Pseudomonas putida PP_2195 (Putrescine-binding periplasmic protein)

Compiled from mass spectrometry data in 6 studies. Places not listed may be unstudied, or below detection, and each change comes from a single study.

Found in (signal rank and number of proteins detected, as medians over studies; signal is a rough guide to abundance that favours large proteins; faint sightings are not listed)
- cultured cells; #1200 of 2100 (4 studies, 1100 to 1400)

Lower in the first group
- p-coumarate added to D-alanine and L-malate vs D-alanine and L-malate alone, in engineered Pseudomonas putida KT2440 strain grown in M9 minimal medium: quantified only in alanine + malate (n=3)
- 48 h vs 8 h in tubes, in Pseudomonas putida KT2440 engineered strain 2595: quantified only in tube 8 h (n=3)
- 0.2 mM NaF vs no NaF in crcB deletion, in Pseudomonas putida KT2440 cells in early exponential growth: 1.7x (n=3)